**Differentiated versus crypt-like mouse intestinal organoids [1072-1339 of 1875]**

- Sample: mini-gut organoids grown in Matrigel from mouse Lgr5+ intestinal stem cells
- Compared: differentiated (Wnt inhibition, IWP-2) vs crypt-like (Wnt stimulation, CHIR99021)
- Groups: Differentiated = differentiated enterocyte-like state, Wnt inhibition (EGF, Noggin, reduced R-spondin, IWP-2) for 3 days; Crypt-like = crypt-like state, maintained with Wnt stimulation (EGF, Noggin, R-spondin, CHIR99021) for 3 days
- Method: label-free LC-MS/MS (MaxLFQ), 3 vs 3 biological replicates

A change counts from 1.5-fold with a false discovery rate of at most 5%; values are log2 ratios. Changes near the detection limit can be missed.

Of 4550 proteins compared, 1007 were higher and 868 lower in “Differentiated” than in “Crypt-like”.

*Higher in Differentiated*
gene name,protein id,protein name,log2 ratio,same direction in
Psmb10,O35955,Proteasome subunit beta type-10,+1.1,3/3
Mtch2,Q791V5,Mitochondrial carrier homolog 2,+1.1,3/3
Dtx3l,Q3UIR3,E3 ubiquitin-protein ligase DTX3L,+1.1,3/3
Abhd3,Q91ZH7,Phospholipase ABHD3,+1.1,3/3
Synj2bp,Q9D6K5,Synaptojanin-2-binding protein,+1.1,3/3
Echdc2,Q3TLP5,"Enoyl-CoA hydratase domain-containing protein 2, mitochondrial",+1.1,3/3
Eps8l2,Q99K30,Epidermal growth factor receptor kinase substrate 8-like protein 2,+1.1,3/3
Plin3,Q9DBG5,Perilipin-3,+1.1,3/3
Mgat3,Q10470,"Beta-1,4-mannosyl-glycoprotein 4-beta-N-acetylglucosaminyltransferase",+1.1,3/3
Baiap2l2,Q80Y61,BAR/IMD domain-containing adapter protein 2-like 2,+1.1,3/3
Rfk,Q8CFV9,Riboflavin kinase,+1.1,3/3
Entpd7,Q3TCT4,Ectonucleoside triphosphate diphosphohydrolase 7,+1.1,3/3
Pmm2,Q9Z2M7,Phosphomannomutase 2,+1.1,3/3
Pcyt2,Q922E4,Ethanolamine-phosphate cytidylyltransferase,+1.1,3/3
Gfpt1,P47856,Glutamine--fructose-6-phosphate aminotransferase [isomerizing] 1,+1.1,3/3
Vat1,Q62465,Synaptic vesicle membrane protein VAT-1 homolog,+1.1,3/3
Serpinb6,Q60854,Serpin B6,+1.1,3/3
Sec31a,Q3UPL0,Protein transport protein Sec31A,+1.1,3/3
Dock5,B2RY04,Dedicator of cytokinesis protein 5,+1.1,3/3
Acot8,P58137,Acyl-coenzyme A thioesterase 8,+1.1,3/3
Crot,Q9DC50,Peroxisomal carnitine O-octanoyltransferase,+1.1,3/3
Uap1l1,Q3TW96,UDP-N-acetylhexosamine pyrophosphorylase-like protein 1,+1.1,3/3
Parp9,Q8CAS9,Protein mono-ADP-ribosyltransferase PARP9,+1.1,3/3
Adipor2,Q8BQS5,Adiponectin receptor protein 2,+1.1,3/3
Ppa1,Q9D819,Inorganic pyrophosphatase,+1.1,3/3
Fam20b,Q8VCS3,Glycosaminoglycan xylosylkinase,+1.1,3/3
Hadha,Q8BMS1,"Trifunctional enzyme subunit alpha, mitochondrial",+1.1,3/3
Dbi,P31786,Acyl-CoA-binding protein,+1.1,3/3
Gmppb,Q8BTZ7,Mannose-1-phosphate guanylyltransferase catalytic subunit beta,+1.1,3/3
Hexa,P29416,Beta-hexosaminidase subunit alpha,+1.1,3/3
Psme1,P97371,Proteasome activator complex subunit 1,+1.1,3/3
Man1a1,P45700,"Mannosyl-oligosaccharide 1,2-alpha-mannosidase IA",+1.1,3/3
Gsta3,P30115,Glutathione S-transferase A3,+1.1,3/3
Abcc3,B2RX12,ATP-binding cassette sub-family C member 3,+1.1,3/3
Etfb,Q9DCW4,Electron transfer flavoprotein subunit beta,+1.1,3/3
Gclm,O09172,Glutamate--cysteine ligase regulatory subunit,+1.1,3/3
Etfa,Q99LC5,"Electron transfer flavoprotein subunit alpha, mitochondrial",+1.1,3/3
Pitpna,P53810,Phosphatidylinositol transfer protein alpha isoform,+1.1,3/3
Atp6v0a2,P15920,V-type proton ATPase 116 kDa subunit a 2,+1.1,3/3
Nmes1,Q810Q5,Normal mucosa of esophagus-specific gene 1 protein,+1.1,3/3
Pex5,O09012,Peroxisomal targeting signal 1 receptor,+1.1,3/3
Trim14,Q8BVW3,Tripartite motif-containing protein 14,+1.1,3/3
Nadsyn1,Q711T7,Glutamine-dependent NAD(+) synthetase,+1.1,3/3
Napg,Q9CWZ7,Gamma-soluble NSF attachment protein,+1.1,3/3
Htatip2,Q9Z2G9,Protein HTATIP2,+1.1,3/3
Npepl1,Q6NSR8,Probable aminopeptidase NPEPL1,+1.1,3/3
Plcb3,P51432,"1-phosphatidylinositol 4,5-bisphosphate phosphodiesterase beta-3",+1.1,3/3
Sepsecs,Q6P6M7,O-phosphoseryl-tRNA(Sec) selenium transferase,+1.1,3/3
Pc,Q05920,"Pyruvate carboxylase, mitochondrial",+1.1,3/3
Scamp1,Q8K021,Secretory carrier-associated membrane protein 1,+1.1,3/3
Slc44a4,Q91VA1,Choline transporter-like protein 4,+1.1,3/3
Cdh17,Q9R100,Cadherin-17,+1.1,3/3
As3mt,Q91WU5,Arsenite methyltransferase,+1.1,3/3
Rabgap1l,A6H6A9,Rab GTPase-activating protein 1-like,+1.1,3/3
Ndufb1,P0DN34,NADH dehydrogenase [ubiquinone] 1 beta subcomplex subunit 1,+1.1,3/3
Gprin3,Q8BWS5,G protein-regulated inducer of neurite outgrowth 3,+1.1,3/3
Dhrs3,O88876,Short-chain dehydrogenase/reductase 3,+1.1,3/3
Prxl2a,Q9CYH2,Peroxiredoxin-like 2A,+1.1,3/3
Map3k2,Q61083,Mitogen-activated protein kinase kinase kinase 2,+1.1,3/3
Mapk13,Q9Z1B7,Mitogen-activated protein kinase 13,+1.1,3/3
Sfxn3,Q91V61,Sideroflexin-3,+1.1,3/3
Mdh1,P14152,"Malate dehydrogenase, cytoplasmic",+1.1,3/3
Aldh2,P47738,"Aldehyde dehydrogenase, mitochondrial",+1.1,3/3
Rab9a,Q9R0M6,Ras-related protein Rab-9A,+1.1,3/3
Vps52,Q8C754,Vacuolar protein sorting-associated protein 52 homolog,+1.0,3/3
Vwa8,Q8CC88,von Willebrand factor A domain-containing protein 8,+1.0,3/3
Ap2a2,P17427,AP-2 complex subunit alpha-2,+1.0,3/3
Ap1g2,O88512,AP-1 complex subunit gamma-like 2,+1.0,3/3
Bphl,Q8R164,Serine hydrolase BPHL,+1.0,3/3
Mgat4a,Q812G0,"Alpha-1,3-mannosyl-glycoprotein 4-beta-N-acetylglucosaminyltransferase A",+1.0,3/3
Chdh,Q8BJ64,"Choline dehydrogenase, mitochondrial",+1.0,3/3
Pxn,Q8VI36,Paxillin,+1.0,3/3
Psme2,P97372,Proteasome activator complex subunit 2,+1.0,3/3
Vti1b,O88384,Vesicle transport through interaction with t-SNAREs homolog 1B,+1.0,3/3
Gstt3,Q99L20,Glutathione S-transferase theta-3,+1.0,3/3
Cyp4f3,Q99N16,Cytochrome P450 4F3,+1.0,3/3
Pgrmc1,O55022,Membrane-associated progesterone receptor component 1,+1.0,3/3
Mpi,Q924M7,Mannose-6-phosphate isomerase,+1.0,3/3
Pi4ka,E9Q3L2,Phosphatidylinositol 4-kinase alpha,+1.0,3/3
Acss2,Q9QXG4,"Acetyl-coenzyme A synthetase, cytoplasmic",+1.0,3/3
Hint3,Q9CPS6,Adenosine 5'-monophosphoramidase HINT3,+1.0,3/3
Triobp,Q99KW3,TRIO and F-actin-binding protein,+1.0,3/3
Clps,Q9CQC2,Colipase,+1.0,3/3
Irak4,Q8R4K2,Interleukin-1 receptor-associated kinase 4,+1.0,3/3
Me2,Q99KE1,"NAD-dependent malic enzyme, mitochondrial",+1.0,3/3
Atp1a1,Q8VDN2,Sodium/potassium-transporting ATPase subunit alpha-1,+1.0,3/3
Tmed4,Q8R1V4,Transmembrane emp24 domain-containing protein 4,+1.0,3/3
Pcsk1,P63239,Neuroendocrine convertase 1,+1.0,3/3
Nt5c,Q9JM14,"5'(3')-deoxyribonucleotidase, cytosolic type",+1.0,3/3
Ddi2,A2ADY9,Protein DDI1 homolog 2,+1.0,3/3
Mettl26,Q9DCS2,Methyltransferase-like 26,+1.0,3/3
Heph,Q9Z0Z4,Hephaestin,+1.0,3/3
Ggh,Q9Z0L8,Gamma-glutamyl hydrolase,+1.0,3/3
Spr,Q64105,Sepiapterin reductase,+1.0,3/3
Qdpr,Q8BVI4,Dihydropteridine reductase,+1.0,3/3
Gmds,Q8K0C9,"GDP-mannose 4,6 dehydratase",+1.0,3/3
Dnpep,Q9Z2W0,Aspartyl aminopeptidase,+1.0,3/3
Pepd,Q11136,Xaa-Pro dipeptidase,+1.0,3/3
Osbp,Q3B7Z2,Oxysterol-binding protein 1,+1.0,3/3
Coq7,P97478,"NADPH-dependent 3-demethoxyubiquinone 3-hydroxylase, mitochondrial",+1.0,3/3
Apeh,Q8R146,Acylamino-acid-releasing enzyme,+1.0,3/3
Prrc1,Q3UPH1,Protein PRRC1,+1.0,3/3
Gsk3a,Q2NL51,Glycogen synthase kinase-3 alpha,+1.0,3/3
Lhpp,Q9D7I5,Phospholysine phosphohistidine inorganic pyrophosphate phosphatase,+1.0,3/3
Gmppa,Q922H4,Mannose-1-phosphate guanylyltransferase regulatory subunit alpha,+1.0,3/3
Map2k2,Q63932,Dual specificity mitogen-activated protein kinase kinase 2,+1.0,3/3
Ephx1,Q9D379,Epoxide hydrolase 1,+1.0,3/3
Aco1,P28271,Cytoplasmic aconitate hydratase,+1.0,3/3
Sfxn1,Q99JR1,Sideroflexin-1,+1.0,3/3
Mmaa,Q8C7H1,"Methylmalonic aciduria type A homolog, mitochondrial",+1.0,3/3
Cnnm4,Q69ZF7,Metal transporter CNNM4,+1.0,3/3
Pafah2,Q8VDG7,"Platelet-activating factor acetylhydrolase 2, cytoplasmic",+1.0,3/3
Hint2,Q9D0S9,Adenosine 5'-monophosphoramidase HINT2,+1.0,3/3
Sema4g,Q9WUH7,Semaphorin-4G,+1.0,3/3
Me1,P06801,NADP-dependent malic enzyme,+1.0,3/3
Stx3,Q64704,Syntaxin-3,+1.0,3/3
Ndufs4,Q9CXZ1,"NADH dehydrogenase [ubiquinone] iron-sulfur protein 4, mitochondrial",+1.0,3/3
Fhit,O89106,Bis(5'-adenosyl)-triphosphatase,+1.0,3/3
Spint1,Q9R097,Kunitz-type protease inhibitor 1,+1.0,3/3
Atp2b1,G5E829,Plasma membrane calcium-transporting ATPase 1,+1.0,3/3
Aldh1b1,Q9CZS1,"Aldehyde dehydrogenase X, mitochondrial",+1.0,3/3
Uso1,Q9Z1Z0,General vesicular transport factor p115,+1.0,3/3
Vps4a,Q8VEJ9,Vacuolar protein sorting-associated protein 4A,+1.0,3/3
Tgoln1/Tgoln2,Q62313,Trans-Golgi network integral membrane protein 1,+1.0,3/3
Nhsl3,A2A7S8,NHS-like protein 3,+1.0,3/3
Pnp,P23492,Purine nucleoside phosphorylase,+1.0,3/3
Prom1,O54990,Prominin-1,+1.0,3/3
Irf6,P97431,Interferon regulatory factor 6,+1.0,3/3
Uqcrfs1,Q9CR68,"Cytochrome b-c1 complex subunit Rieske, mitochondrial",+1.0,3/3
Elmo3,Q8BYZ7,Engulfment and cell motility protein 3,+1.0,3/3
Tmem59,Q9QY73,Transmembrane protein 59,+0.9,3/3
Cyb5b,Q9CQX2,Cytochrome b5 type B,+0.9,3/3
Ppme1,Q8BVQ5,Protein phosphatase methylesterase 1,+0.9,3/3
Acot13,Q9CQR4,Acyl-coenzyme A thioesterase 13,+0.9,3/3

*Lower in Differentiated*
gene,accession,name,log2 ratio,same direction in
Hnrnpab,Q99020,Heterogeneous nuclear ribonucleoprotein A/B,-0.9,3/3
Pdk3,Q922H2,"[Pyruvate dehydrogenase (acetyl-transferring)] kinase isozyme 3, mitochondrial",-0.9,3/3
Srbd1,Q497V5,S1 RNA-binding domain-containing protein 1,-0.9,3/3
Ndufa4,Q62425,Cytochrome c oxidase subunit NDUFA4,-0.9,3/3
Pgs1,Q8BHF7,"CDP-diacylglycerol--glycerol-3-phosphate 3-phosphatidyltransferase, mitochondrial",-0.9,3/3
G3bp1,P97855,Ras GTPase-activating protein-binding protein 1,-0.9,3/3
Ints2,Q80UK8,Integrator complex subunit 2,-0.9,3/3
Msh2,P43247,DNA mismatch repair protein Msh2,-0.9,3/3
Hid1,Q8R1F6,Protein HID1,-0.9,3/3
Wdhd1,P59328,WD repeat and HMG-box DNA-binding protein 1,-0.9,3/3
Mcmbp,Q8R3C0,Mini-chromosome maintenance complex-binding protein,-0.9,3/3
Nono,Q99K48,Non-POU domain-containing octamer-binding protein,-0.9,3/3
Ptma,P26350,Prothymosin alpha,-0.9,3/3
Pdp1,Q3UV70,"[Pyruvate dehydrogenase [acetyl-transferring]]-phosphatase 1, mitochondrial",-0.9,3/3
Ccdc124,Q9D8X2,Coiled-coil domain-containing protein 124,-0.9,3/3
Cfl1,P18760,Cofilin-1,-0.9,3/3
Lemd3,Q9WU40,Inner nuclear membrane protein Man1,-0.9,3/3
Smchd1,Q6P5D8,Structural maintenance of chromosomes flexible hinge domain-containing protein 1,-0.9,3/3
Smarcb1,Q9Z0H3,SWI/SNF-related matrix-associated actin-dependent regulator of chromatin subfamily B member 1,-0.9,3/3
Vrk1,Q80X41,Serine/threonine-protein kinase VRK1,-0.9,3/3
Ythdf1,P59326,YTH domain-containing family protein 1,-0.9,3/3
Nfib,P97863,Nuclear factor 1 B-type,-0.9,3/3
S100a11,P50543,Protein S100-A11,-0.9,3/3
Pml,Q60953,Protein PML,-0.9,3/3
Snrpd3,P62320,Small nuclear ribonucleoprotein Sm D3,-0.9,3/3
Ktn1,Q61595,Kinectin,-0.9,3/3
Ilf3,Q9Z1X4,Interleukin enhancer-binding factor 3,-0.9,3/3
Fabp5,Q05816,Fatty acid-binding protein 5,-0.9,3/3
Abcf2,Q99LE6,ATP-binding cassette sub-family F member 2,-0.8,3/3
Nbeal2,Q6ZQA0,Neurobeachin-like protein 2,-0.8,3/3
Prc1,Q99K43,Protein regulator of cytokinesis 1,-0.8,3/3
Rexo4,Q6PAQ4,RNA exonuclease 4,-0.8,2/2
Srpk1,O70551,SRSF protein kinase 1,-0.8,3/3
Parp1,P11103,Poly [ADP-ribose] polymerase 1,-0.8,3/3
Ripk3,Q9QZL0,Receptor-interacting serine/threonine-protein kinase 3,-0.8,3/3
Chek2,Q9Z265,Serine/threonine-protein kinase Chk2,-0.8,2/2
Pold1,P52431,DNA polymerase delta catalytic subunit,-0.8,3/3
Twf2,Q9Z0P5,Twinfilin-2,-0.8,3/3
Ctps1,P70698,CTP synthase 1,-0.8,3/3
Znf706,Q9D115,Zinc finger protein 706,-0.8,3/3
Pelp1,Q9DBD5,"Proline-, glutamic acid- and leucine-rich protein 1",-0.8,3/3
IntS13,Q8QZV7,Integrator complex subunit 13,-0.8,3/3
Nudc,O35685,Nuclear migration protein nudC,-0.8,3/3
Exosc1,Q9DAA6,Exosome complex component CSL4,-0.8,3/3
Thoc1,Q8R3N6,THO complex subunit 1,-0.8,3/3
Ints1,Q6P4S8,Integrator complex subunit 1,-0.8,3/3
Gtpbp10,Q8K013,GTP-binding protein 10,-0.8,3/3
Ddx5,Q61656,Probable ATP-dependent RNA helicase DDX5,-0.8,3/3
Degs2,Q8R2F2,Sphingolipid delta(4)-desaturase/C4-monooxygenase DES2,-0.8,3/3
Chtop,Q9CY57,Chromatin target of PRMT1 protein,-0.8,3/3
Top1,Q04750,DNA topoisomerase 1,-0.8,3/3
Tor1aip1,Q921T2,Torsin-1A-interacting protein 1,-0.8,3/3
Mfsd1,Q9DC37,Lysosomal dipeptide transporter MFSD1,-0.8,3/3
Dnajc9,Q91WN1,DnaJ homolog subfamily C member 9,-0.8,3/3
Tmem87a,Q8BXN9,Transmembrane protein 87A,-0.8,3/3
Rpa2,Q62193,Replication protein A 32 kDa subunit,-0.8,3/3
Znf148,Q61624,Zinc finger protein 148,-0.8,3/3
Caprin1,Q60865,Caprin-1,-0.8,3/3
Qsox2,Q3TMX7,Sulfhydryl oxidase 2,-0.8,3/3
Fxr2,Q9WVR4,RNA-binding protein FXR2,-0.8,3/3
Paox,Q8C0L6,Peroxisomal N(1)-acetyl-spermine/spermidine oxidase,-0.8,3/3
Dapk3,O54784,Death-associated protein kinase 3,-0.8,3/3
Zmym2,Q9CU65,Zinc finger MYM-type protein 2,-0.8,3/3
Rpp30,O88796,Ribonuclease P protein subunit p30,-0.8,3/3
Rpa3,Q9CQ71,Replication protein A 14 kDa subunit,-0.8,3/3
Ncbp2,Q9CQ49,Nuclear cap-binding protein subunit 2,-0.8,3/3
Toe1,Q9D2E2,Target of EGR1 protein 1,-0.8,3/3
Ppp2r1b,Q7TNP2,Serine/threonine-protein phosphatase 2A 65 kDa regulatory subunit A beta isoform,-0.8,3/3
Reps1,O54916,RalBP1-associated Eps domain-containing protein 1,-0.8,3/3
Gpx2,Q9JHC0,Glutathione peroxidase 2,-0.8,3/3
Srrm2,Q8BTI8,Serine/arginine repetitive matrix protein 2,-0.8,3/3
Ctc1,Q5SUQ9,CST complex subunit CTC1,-0.8,3/3
Noa1,Q9JJG9,Nitric oxide-associated protein 1,-0.8,3/3
Sun1,Q9D666,SUN domain-containing protein 1,-0.8,3/3
Spag7,Q7TNE3,Sperm-associated antigen 7,-0.8,3/3
Zc3h11a,Q6NZF1,Zinc finger CCCH domain-containing protein 11A,-0.8,3/3
Il1rn,P25085,Interleukin-1 receptor antagonist protein,-0.8,3/3
Aaas,P58742,Aladin,-0.8,3/3
Morf4l1,P60762,Mortality factor 4-like protein 1,-0.8,2/2
Gtf3c4,Q8BMQ2,General transcription factor 3C polypeptide 4,-0.8,3/3
Bcap29,Q61334,B-cell receptor-associated protein 29,-0.8,3/3
Rpusd4,Q9CWX4,"Pseudouridylate synthase RPUSD4, mitochondrial",-0.8,3/3
Smarca4,Q3TKT4,SWI/SNF-related matrix-associated actin-dependent regulator of chromatin subfamily A member 4,-0.8,3/3
Fus,P56959,RNA-binding protein FUS,-0.8,3/3
Poglut2,Q9JHP7,Protein O-glucosyltransferase 2,-0.8,3/3
Rpp14,Q9CQH8,Ribonuclease P protein subunit p14,-0.8,3/3
Terf2,O35144,Telomeric repeat-binding factor 2,-0.8,3/3
Pin1,Q9QUR7,Peptidyl-prolyl cis-trans isomerase NIMA-interacting 1,-0.8,3/3
Cdc40,Q9DC48,Pre-mRNA-processing factor 17,-0.8,3/3
Bud23,Q9CY21,18S rRNA (guanine-N(7))-methyltransferase,-0.8,3/3
Ppp4r2,Q0VGB7,Serine/threonine-protein phosphatase 4 regulatory subunit 2,-0.8,3/3
Srsf3,P84104,Serine/arginine-rich splicing factor 3,-0.8,3/3
Anxa3,O35639,Annexin A3,-0.8,3/3
Rbm42,Q91V81,RNA-binding protein 42,-0.8,3/3
Srsf7,Q8BL97,Serine/arginine-rich splicing factor 7,-0.8,3/3
Galnt3,P70419,Polypeptide N-acetylgalactosaminyltransferase 3,-0.8,3/3
Ercc6l,Q8BHK9,DNA excision repair protein ERCC-6-like,-0.8,3/3
Snu13,Q9D0T1,NHP2-like protein 1,-0.8,3/3
Cdc23,Q8BGZ4,Cell division cycle protein 23 homolog,-0.8,3/3
Prpf31,Q8CCF0,U4/U6 small nuclear ribonucleoprotein Prp31,-0.8,3/3
Kdm2a,P59997,Lysine-specific demethylase 2A,-0.8,3/3
Mpp7,Q8BVD5,MAGUK p55 subfamily member 7,-0.8,3/3
Mthfd1l,Q3V3R1,"Monofunctional C1-tetrahydrofolate synthase, mitochondrial",-0.8,3/3
Sumo2,P61957,Small ubiquitin-related modifier 2,-0.8,3/3
Prmt3,Q922H1,Protein arginine N-methyltransferase 3,-0.8,3/3
Ddx39a,Q8VDW0,ATP-dependent RNA helicase DDX39A,-0.8,3/3
Mre11,Q61216,Double-strand break repair protein MRE11,-0.8,3/3
Tfip11,Q9ERA6,Tuftelin-interacting protein 11,-0.8,3/3
Nup85,Q8R480,Nuclear pore complex protein Nup85,-0.8,3/3
Dcp1a,Q91YD3,mRNA-decapping enzyme 1A,-0.8,3/3
Psat1,Q99K85,Phosphoserine aminotransferase,-0.8,3/3
Lamtor3,O88653,Ragulator complex protein LAMTOR3,-0.8,3/3
Rpp38,Q80UU2,Ribonuclease P protein subunit p38,-0.8,3/3
Akap8,Q9DBR0,A-kinase anchor protein 8,-0.8,3/3
Brd2,Q7JJ13,Bromodomain-containing protein 2,-0.8,3/3
Stn1,Q8K2X3,CST complex subunit STN1,-0.8,3/3
Q91Z58,Q91Z58,Uncharacterized protein C6orf132 homolog,-0.8,3/3
Fxr1,Q61584,RNA-binding protein FXR1,-0.7,3/3
Tma7,Q8K003,Translation machinery-associated protein 7,-0.7,3/3
Sympk,Q80X82,Symplekin,-0.7,3/3
Pawr,Q925B0,PRKC apoptosis WT1 regulator protein,-0.7,3/3
Cnot2,Q8C5L3,CCR4-NOT transcription complex subunit 2,-0.7,3/3
Ctsd,P18242,Cathepsin D,-0.7,3/3
Snrpf,P62307,Small nuclear ribonucleoprotein F,-0.7,3/3
Ppil4,Q9CXG3,Peptidyl-prolyl cis-trans isomerase-like 4,-0.7,3/3
Larp4,Q8BWW4,La-related protein 4,-0.7,3/3
Tmtc3,Q8BRH0,Protein O-mannosyl-transferase TMTC3,-0.7,3/3
Phf14,Q9D4H9,PHD finger protein 14,-0.7,3/3
Cdc37,Q61081,Hsp90 co-chaperone Cdc37,-0.7,3/3
Ythdc1,E9Q5K9,YTH domain-containing protein 1,-0.7,3/3
Wdr18,Q4VBE8,WD repeat-containing protein 18,-0.7,3/3
Dcakd,Q8BHC4,Dephospho-CoA kinase domain-containing protein,-0.7,3/3
Mfn1,Q811U4,Mitofusin-1,-0.7,3/3
Rpp25l,Q99JH1,Ribonuclease P protein subunit p25-like protein,-0.7,3/3